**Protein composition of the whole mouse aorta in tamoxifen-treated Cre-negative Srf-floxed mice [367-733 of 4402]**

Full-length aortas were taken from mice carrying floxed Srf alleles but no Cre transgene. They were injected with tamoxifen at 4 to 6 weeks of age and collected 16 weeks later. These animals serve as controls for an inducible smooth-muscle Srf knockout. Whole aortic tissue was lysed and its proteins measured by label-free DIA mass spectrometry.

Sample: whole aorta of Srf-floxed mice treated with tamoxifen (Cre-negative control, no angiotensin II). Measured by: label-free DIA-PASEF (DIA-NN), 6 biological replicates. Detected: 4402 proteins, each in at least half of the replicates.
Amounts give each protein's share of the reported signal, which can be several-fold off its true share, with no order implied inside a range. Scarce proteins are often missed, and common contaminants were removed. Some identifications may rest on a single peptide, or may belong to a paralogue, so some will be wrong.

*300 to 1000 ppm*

| gene name | protein |
| --- | --- |
| Abhd14b | Isoform of Q8VCR7, Protein ABHD14B |
| Abi3bp | ABI family member 3-binding protein |
| Actr3 | Actin-related protein 3 |
| Adh1 | Alcohol dehydrogenase 1 |
| Adk | Adenosine kinase |
| Ahcy | Adenosylhomocysteinase |
| Ak1 | Adenylate kinase isoenzyme 1 |
| Akr1a1 | Aldo-keto reductase family 1 member A1 |
| Aldh6a1 | Methylmalonate-semialdehyde/malonate-semialdehyde dehydrogenase [acylating], mitochondrial |
| Anxa4 | Annexin A4 |
| Anxa7 | Annexin A7 |
| Ap2b1 | AP-2 complex subunit beta |
| Ap2s1 | AP-2 complex subunit sigma |
| Arf4 | ADP-ribosylation factor 4 |
| Arpc1b | Actin-related protein 2/3 complex subunit 1B |
| Arpc4 | Actin-related protein 2/3 complex subunit 4 |
| Asph | Aspartyl/asparaginyl beta-hydroxylase |
| Atic | Bifunctional purine biosynthesis protein ATIC |
| Atp5pf | ATP synthase peripheral stalk subunit F6, mitochondrial |
| Blvrb | Flavin reductase (NADPH) |
| C3 | Complement C3 |
| Cacna2d1 | Voltage-dependent calcium channel subunit alpha-2/delta-1 |
| Camk2d | Calcium/calmodulin-dependent protein kinase type II subunit delta |
| Capg | Macrophage-capping protein |
| Capza1 | F-actin-capping protein subunit alpha-1 |
| Capzb | F-actin-capping protein subunit beta |
| Cbr1 | Carbonyl reductase [NADPH] 1 |
| Ccnb3 | G2/mitotic-specific cyclin-B3 |
| Cct5 | T-complex protein 1 subunit epsilon |
| Cct7 | T-complex protein 1 subunit eta |
| Cdh13 | Cadherin-13 |
| Clu | Clusterin |
| Col4a6 | Collagen, type IV, alpha 6 |
| Coro1b | Coronin-1B |
| Cox4i1 | Cytochrome c oxidase subunit 4 isoform 1, mitochondrial |
| Cox5b | Cytochrome c oxidase subunit 5B, mitochondrial |
| Cox7a2 | Cytochrome c oxidase subunit 7A2, mitochondrial |
| Crip2 | Cysteine-rich protein 2 |
| Ctsb | Cathepsin B |
| Ctsd | Cathepsin D |
| Cyc1 | Cytochrome c1, heme protein, mitochondrial |
| Dbi | Acyl-CoA-binding protein |
| Dctn2 | Dynactin subunit 2 |
| Ddx17 | Probable ATP-dependent RNA helicase DDX17 |
| Decr1 | 2,4-dienoyl-CoA reductase [(3E)-enoyl-CoA-producing], mitochondrial |
| Dld | Dihydrolipoyl dehydrogenase, mitochondrial |
| Dmd | Dystrophin |
| Dnajb11 | DnaJ homolog subfamily B member 11 |
| Echs1 | Enoyl-CoA hydratase, mitochondrial |
| Ehd4 | EH domain-containing protein 4 |
| Endod1 | Endonuclease domain-containing 1 protein |
| Entpd2 | Ectonucleoside triphosphate diphosphohydrolase 2 |
| Ephx1 | Epoxide hydrolase 1 |
| Fbln2 | Fibulin-2 |
| Filip1l | Filamin A-interacting protein 1-like |
| Flnc | Filamin-C |
| Fmod | Fibromodulin |
| Fus | RNA-binding protein FUS |
| Ganab | Neutral alpha-glucosidase AB |
| Gdi2 | Rab GDP dissociation inhibitor beta |
| Get3 | ATPase GET3 |
| Got2 | Aspartate aminotransferase, mitochondrial |
| Gstp1 | Glutathione S-transferase P 1 |
| Hadh | Hydroxyacyl-coenzyme A dehydrogenase, mitochondrial |
| Hadha | Trifunctional enzyme subunit alpha, mitochondrial |
| Hapln1 | Hyaluronan and proteoglycan link protein 1 |
| Hint1 | Adenosine 5'-monophosphoramidase HINT1 |
| Hk1 | Hexokinase-1 |
| Hpx | Hemopexin |
| Hspa4 | Heat shock 70 kDa protein 4 |
| Hspa9 | Stress-70 protein, mitochondrial |
| Hspd1 | 60 kDa heat shock protein, mitochondrial |
| Ide | Insulin-degrading enzyme |
| Idh1 | Isocitrate dehydrogenase [NADP] cytoplasmic |
| Idh3a | Isocitrate dehydrogenase [NAD] subunit alpha, mitochondrial |
| Idh3g | Isocitrate dehydrogenase [NAD] subunit gamma 1, mitochondrial |
| Ivd | Isovaleryl-CoA dehydrogenase, mitochondrial |
| Lama5 | Laminin subunit alpha-5 |
| Ldb3 | LIM domain-binding protein 3 |
| Limd1 | LIM domain-containing protein 1 |
| Lmnb2 | Lamin-B2 |
| Lox | Protein-lysine 6-oxidase |
| Lrrc17 | Leucine-rich repeat-containing protein 17 |
| Macroh2a1 | Core histone macro-H2A.1 |
| Mapk3 | Mitogen-activated protein kinase 3 |
| Mesd | LRP chaperone MESD |
| Mtatp8 | ATP synthase F(0) complex subunit 8 |
| Mustn1 | Musculoskeletal embryonic nuclear protein 1 |
| Myo1c | Unconventional myosin-Ic |
| Ndrg2 | Protein NDRG2 |
| Ndufa4 | Cytochrome c oxidase subunit NDUFA4 |
| Ndufs1 | NADH-ubiquinone oxidoreductase 75 kDa subunit, mitochondrial |
| Niban2 | Protein Niban 2 |
| Nlrx1 | NLR family member X1 |
| Npepl1 | Probable aminopeptidase NPEPL1 |
| Npnt | Nephronectin |
| Nsf | Vesicle-fusing ATPase |
| Ntn1 | Netrin-1 |
| Nucb1 | Nucleobindin-1 |
| Oat | Ornithine aminotransferase, mitochondrial |
| Pawr | PRKC apoptosis WT1 regulator protein |
| Pcmt1 | Protein-L-isoaspartate(D-aspartate) O-methyltransferase |
| Pdha1 | Pyruvate dehydrogenase E1 component subunit alpha, somatic form, mitochondrial |
| Pdlim4 | PDZ and LIM domain protein 4 |
| Pf4 | Platelet factor 4 |
| Phb2 | Prohibitin-2 |
| Plin4 | Perilipin-4 |
| Ppp1r12a | Protein phosphatase 1 regulatory subunit 12A |
| Ppp1r12b | Protein phosphatase 1 regulatory subunit 12B |
| Prdx6 | Peroxiredoxin-6 |
| Psip1 | PC4 and SFRS1-interacting protein |
| Psma1 | Proteasome subunit alpha type-1 |
| Psma3 | Proteasome subunit alpha type-3 |
| Psma5 | Proteasome subunit alpha type-5 |
| Psma6 | Proteasome subunit alpha type-6 |
| Ptges3 | Prostaglandin E synthase 3 |
| Qdpr | Dihydropteridine reductase |
| Rab1b | Ras-related protein Rab-1B |
| Rbpms | RNA-binding protein with multiple splicing |
| Rhoa | Transforming protein RhoA |
| Rpl7a | Large ribosomal subunit protein eL8 |
| Rps15a | Small ribosomal subunit protein uS8 |
| Rps20 | Small ribosomal subunit protein uS10 |
| Rps21 | Small ribosomal subunit protein eS21 |
| Rps29 | Small ribosomal subunit protein uS14 |
| Rps3 | Small ribosomal subunit protein uS3 |
| Rps9 | Small ribosomal subunit protein uS4 |
| Sar1b | Small COPII coat GTPase SAR1B |
| Sdha | Succinate dehydrogenase [ubiquinone] flavoprotein subunit, mitochondrial |
| Septin8 | Septin-8 |
| Septin9 | Septin-9 |
| Serpina1a | Alpha-1-antitrypsin 1-1 |
| Slc25a11 | Mitochondrial 2-oxoglutarate/malate carrier protein |
| Smoc1 | SPARC-related modular calcium-binding protein 1 |
| Sntb2 | Beta-2-syntrophin |
| Sorbs2 | Sorbin and SH3 domain-containing protein 2 |
| Srsf1 | Serine/arginine-rich splicing factor 1 |
| Ssr1 | Translocon-associated protein subunit alpha |
| Ssr4 | Translocon-associated protein subunit delta |
| Stip1 | Stress-induced-phosphoprotein 1 |
| Stt3a | Dolichyl-diphosphooligosaccharide--protein glycosyltransferase subunit STT3A |
| Suclg1 | Succinate--CoA ligase [ADP/GDP-forming] subunit alpha, mitochondrial |
| Susd2 | Sushi domain-containing protein 2 |
| Thsd4 | Thrombospondin type-1 domain-containing protein 4 |
| Tmed7 | Transmembrane p24-trafficking protein 7 |
| Tpm3 | Tropomyosin alpha-3 chain |
| Tppp3 | Tubulin polymerization-promoting protein family member 3 |
| Trim47 | E3 ubiquitin-protein ligase TRIM47 |
| Tsn | Translin |
| Txn | Thioredoxin |
| Uba1 | Ubiquitin-like modifier-activating enzyme 1 |
| Ube2d2 | Ubiquitin-conjugating enzyme E2 D2 |
| Ube2i | SUMO-conjugating enzyme UBC9 |
| Uchl1 | Ubiquitin carboxyl-terminal hydrolase isozyme L1 |
| Ugp2 | UTP--glucose-1-phosphate uridylyltransferase |
| Utrn | Utrophin |
| Vcp | Transitional endoplasmic reticulum ATPase |
| Vdac3 | Non-selective voltage-gated ion channel VDAC3 |
| Ywhaq | 14-3-3 protein theta |

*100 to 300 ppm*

| gene | protein name |
| --- | --- |
| Acadm | Medium-chain specific acyl-CoA dehydrogenase, mitochondrial |
| Acadvl | Very long-chain specific acyl-CoA dehydrogenase, mitochondrial |
| Acat1 | Acetyl-CoA acetyltransferase, mitochondrial |
| Aco1 | Cytoplasmic aconitate hydratase |
| Ahcyl1 | S-adenosylhomocysteine hydrolase-like protein 1 |
| Aldh3a2 | Aldehyde dehydrogenase family 3 member A2 |
| Aldh9a1 | 4-trimethylaminobutyraldehyde dehydrogenase |
| Alyref | THO complex subunit 4 |
| Anp32b | Acidic leucine-rich nuclear phosphoprotein 32 family member B |
| Ap2a1 | AP-2 complex subunit alpha-1 |
| Ap2m1 | AP-2 complex subunit mu |
| Apoa2 | Apolipoprotein A-II |
| Apoe | Apolipoprotein E |
| Apoh | Beta-2-glycoprotein 1 |
| Aprt | Adenine phosphoribosyltransferase |
| Aqp1 | Aquaporin-1 |
| Arf3/Arf1 | ADP-ribosylation factor 3 |
| Arpc5 | Actin-related protein 2/3 complex subunit 5 |
| Atox1 | Copper transport protein ATOX1 |
| Atp1b3 | Sodium/potassium-transporting ATPase subunit beta-3 |
| Atp2b4 | Plasma membrane calcium-transporting ATPase 4 |
| Atp5f1d | ATP synthase F(1) complex subunit delta, mitochondrial |
| Atp5mg | ATP synthase F(0) complex subunit g, mitochondrial |
| Atp6v1a | V-type proton ATPase catalytic subunit A |
| Banf1 | Barrier-to-autointegration factor |
| Camkk2 | Calcium/calmodulin-dependent protein kinase kinase 2 |
| Cand1 | Cullin-associated NEDD8-dissociated protein 1 |
| Canx | Calnexin |
| Cap2 | Adenylyl cyclase-associated protein 2 |
| Cast | Calpastatin |
| Cavin2 | Caveolae-associated protein 2 |
| Cct4 | T-complex protein 1 subunit delta |
| Cct6a | T-complex protein 1 subunit zeta |
| Cd109 | CD109 antigen |
| Cdc37 | Hsp90 co-chaperone Cdc37 |
| Cfh | Complement factor H |
| Cltb | Clathrin light chain B |
| Cndp2 | Cytosolic non-specific dipeptidase |
| Col12a1 | Collagen alpha-1(XII) chain |
| Col5a1 | Collagen alpha-1(V) chain |
| Col6a6 | Collagen alpha-6(VI) chain |
| Copa | Coatomer subunit alpha |
| Csad | Cysteine sulfinic acid decarboxylase |
| Cygb | Cytoglobin |
| Dag1 | Dystroglycan 1 |
| Ddah2 | Putative hydrolase DDAH2 |
| Ddt | D-dopachrome decarboxylase |
| Ddx23 | RNA helicase |
| Ddx5 | Probable ATP-dependent RNA helicase DDX5 |
| Des | Desmin |
| Dlat | Dihydrolipoyllysine-residue acetyltransferase component of pyruvate dehydrogenase complex, mitochondrial |
| Dlst | Dihydrolipoyllysine-residue succinyltransferase component of 2-oxoglutarate dehydrogenase complex, mitochondrial |
| Dnm1l | Dynamin-1-like protein |
| Dnm2 | Dynamin-2 |
| Dtna | Dystrobrevin alpha |
| Ecm1 | Extracellular matrix protein 1 |
| Eef1d | Elongation factor 1-delta |
| Ehd1 | EH domain-containing protein 1 |
| Eif2s3x | Eukaryotic translation initiation factor 2 subunit 3, X-linked |
| Eif3e | Eukaryotic translation initiation factor 3 subunit E |
| Eif4a1 | Eukaryotic initiation factor 4A-I |
| Eln | Elastin |
| Eloc | Elongin-C |
| Emd | Emerin |
| Emilin1 | EMILIN-1 |
| Eml2 | Echinoderm microtubule-associated protein-like 2 |
| Enpep | Glutamyl aminopeptidase |
| Etf1 | Eukaryotic peptide chain release factor subunit 1 |
| Etfa | Electron transfer flavoprotein subunit alpha, mitochondrial |
| Etfb | Electron transfer flavoprotein subunit beta |
| Etfdh | Electron transfer flavoprotein-ubiquinone oxidoreductase, mitochondrial |
| Ethe1 | Persulfide dioxygenase ETHE1, mitochondrial |
| Fam162a | Protein FAM162A |
| Farsa | Phenylalanine--tRNA ligase alpha subunit |
| Flnb | Filamin-B |
| Fmo3 | Flavin-containing monooxygenase 3 |
| Gdi1 | Rab GDP dissociation inhibitor alpha |
| Glg1 | Golgi apparatus protein 1 |
| Gnao1 | Guanine nucleotide-binding protein G(o) subunit alpha |
| Gnas | Guanine nucleotide-binding protein G(s) subunit alpha isoforms XLas |
| Gpd1l | Glycerol-3-phosphate dehydrogenase 1-like protein |
| Hdgfl3 | Hepatoma-derived growth factor-related protein 3 |
| Hip1 | Huntingtin-interacting protein 1 |
| Hnrnpab | Heterogeneous nuclear ribonucleoprotein A/B |
| Hnrnpc | Heterogeneous nuclear ribonucleoproteins C1/C2 |
| Hnrnpd | Heterogeneous nuclear ribonucleoprotein D0 |
| Hnrnpl | Heterogeneous nuclear ribonucleoprotein L |
| Hnrnpul2 | Heterogeneous nuclear ribonucleoprotein U-like protein 2 |
| Hspb7 | Heat shock protein beta-7 |
| Idh3b | Isocitrate dehydrogenase |
| Immt | MICOS complex subunit Mic60 |
| Inmt | Indolethylamine N-methyltransferase |
| Iqcf3 | Isoform of Q9D498, IQ domain-containing protein F3 |
| Iqgap1 | Ras GTPase-activating-like protein IQGAP1 |
| Isyna1 | Inositol-3-phosphate synthase 1 |
| Itga3 | Integrin alpha-3 |
| Itga5 | Integrin alpha-5 |
| Itgav | Integrin alpha-V |
| Itgb3 | Integrin beta-3 |
| Khsrp | Far upstream element-binding protein 2 |
| Lap3 | Cytosol aminopeptidase |
| Lasp1 | LIM and SH3 domain protein 1 |
| Lgals3 | Galectin-3 |
| Lin7c | Protein lin-7 homolog C |
| Lrp1 | Prolow-density lipoprotein receptor-related protein 1 |
| Lta4h | Leukotriene A-4 hydrolase |
| Map1b | Microtubule-associated protein 1B |
| Map1lc3b | Microtubule-associated protein 1 light chain 3 beta |
| Map2k1 | Dual specificity mitogen-activated protein kinase kinase 1 |
| Mapk1 | Mitogen-activated protein kinase 1 |
| Mapk15 | Mitogen-activated protein kinase 15 |
| Mcpt4 | Isoform of P21812, Mast cell protease 4 |
| Me1 | NADP-dependent malic enzyme |
| Mkln1 | Muskelin |
| Mtch2 | Mitochondrial carrier homolog 2 |
| Mvp | Major vault protein |
| Myo1d | Unconventional myosin-Id |
| Myof | Myoferlin |
| Ncl | Nucleolin |
| Ndufb4 | NADH dehydrogenase [ubiquinone] 1 beta subcomplex subunit 4 |
| Ndufs2 | NADH dehydrogenase [ubiquinone] iron-sulfur protein 2, mitochondrial |
| Nedd4 | E3 ubiquitin-protein ligase NEDD4 |
| Niban1 | Protein Niban 1 |
| Nid2 | Nidogen-2 |
| Nit1 | Deaminated glutathione amidase |
| Nqo1 | NAD(P)H dehydrogenase [quinone] 1 |
| Nt5c | 5'(3')-deoxyribonucleotidase, cytosolic type |
| Ogdh | 2-oxoglutarate dehydrogenase complex component E1 |
| Otub1 | Ubiquitin thioesterase OTUB1 |
| Pabpc1 | Polyadenylate-binding protein 1 |
| Pacsin2 | Protein kinase C and casein kinase substrate in neurons protein 2 |
| Parva | Alpha-parvin |
| Pcca | Propionyl-CoA carboxylase alpha chain, mitochondrial |
| Pdhb | Pyruvate dehydrogenase E1 component subunit beta, mitochondrial |
| Pdia6 | Protein disulfide-isomerase A6 |
| Pfkm | ATP-dependent 6-phosphofructokinase, muscle type |
| Pfkp | ATP-dependent 6-phosphofructokinase, platelet type |
| Pgd | 6-phosphogluconate dehydrogenase, decarboxylating |
| Phb1 | Prohibitin 1 |
| Pitpna | Phosphatidylinositol transfer protein alpha isoform |
| Pitrm1 | Presequence protease, mitochondrial |
| Plcd1 | 1-phosphatidylinositol 4,5-bisphosphate phosphodiesterase delta-1 |
| Ppp2cb | Serine/threonine-protein phosphatase 2A catalytic subunit beta isoform |
| Ppp2r1a | Serine/threonine-protein phosphatase 2A 65 kDa regulatory subunit A alpha isoform |
| Prkg1 | cGMP-dependent protein kinase 1 |
| Prpf19 | Pre-mRNA-processing factor 19 |
| Prpsap1 | Phosphoribosyl pyrophosphate synthase-associated protein 1 |
| Psmb1 | Proteasome subunit beta type-1 |
| Psmb4 | Proteasome subunit beta type-4 |
| Psmd11 | 26S proteasome non-ATPase regulatory subunit 11 |
| Psmd6 | 26S proteasome non-ATPase regulatory subunit 6 |
| Ptbp1 | Polypyrimidine tract-binding protein 1 |
| Ptpn11 | Tyrosine-protein phosphatase non-receptor type 11 |
| Rab2a | Ras-related protein Rab-2A |
| Rab6a | Ras-related protein Rab-6A |
| Rab7a | Ras-related protein Rab-7a |
| Rap1b | Ras-related protein Rap-1b |
| Rars1 | Arginine--tRNA ligase, cytoplasmic |
| Rbbp7 | Histone-binding protein RBBP7 |
| Reep5 | Receptor expression-enhancing protein 5 |
| Rpl12 | Large ribosomal subunit protein uL11 |
| Rpl27a | Large ribosomal subunit protein uL15 |
| Rpl29 | Large ribosomal subunit protein eL29 |
| Rpl3 | Large ribosomal subunit protein uL3 |
| Rpl9 | Large ribosomal subunit protein uL6 |
| Rplp0 | Large ribosomal subunit protein uL10 |
| Rpn1 | Dolichyl-diphosphooligosaccharide--protein glycosyltransferase subunit 1 |
| Rps10 | Small ribosomal subunit protein eS10 |
| Rps13 | Small ribosomal subunit protein uS15 |
| Rps2 | Small ribosomal subunit protein uS5 |
| Rps27l | Small ribosomal subunit protein eS27-like |
| Rps28 | Small ribosomal subunit protein eS28 |
| Rps3a | Small ribosomal subunit protein eS1 |
| Rps6 | Small ribosomal subunit protein eS6 |
| Rps8 | Small ribosomal subunit protein eS8 |
| Rpsa | Small ribosomal subunit protein uS2 |
| Rtcb | RNA-splicing ligase RtcB homolog |
| Rtn4 | Reticulon-4 |
| Sacm1l | Phosphatidylinositol-3-phosphatase SAC1 |
| Selenbp1 | Methanethiol oxidase |
| Septin2 | Septin-2 |
| Serpinb6b | NK13 |
| Sh3glb1 | Endophilin-B1 |
| Slc22a3 | Solute carrier family 22 member 3 |
| Slc4a1 | Band 3 anion transport protein |
| Sncg | Gamma-synuclein |
| Snd1 | Staphylococcal nuclease domain-containing protein 1 |
| Snx6 | Sorting nexin-6 |
| Sod2 | Superoxide dismutase [Mn], mitochondrial |
| Sparc | SPARC |
| Spcs1 | Signal peptidase complex subunit 1 |
| Srsf3 | Serine/arginine-rich splicing factor 3 |
| St13 | Hsc70-interacting protein |
| Sumo2 | Small ubiquitin-related modifier 2 |
| Sun2 | SUN domain-containing protein 2 |
| Synpo | Synaptopodin |
| Tars1 | Threonine--tRNA ligase 1, cytoplasmic |
| Tpd52l2 | Tumor protein D54 |
| Ttr | Transthyretin |
| Tubb2a | Tubulin beta-2A chain |
| Txndc5 | Thioredoxin domain-containing protein 5 |
| Uqcrfs1 | Cytochrome b-c1 complex subunit Rieske, mitochondrial |
| Usp5 | Ubiquitin carboxyl-terminal hydrolase 5 |
| Vapb | Vesicle-associated membrane protein-associated protein B |
| Vps29 | Vacuolar protein sorting-associated protein 29 |
| Vtn | Vitronectin |
| Wrnip1 | ATPase WRNIP1 |
| Xirp1 | Isoform of O70373, Xin actin-binding repeat-containing protein 1 |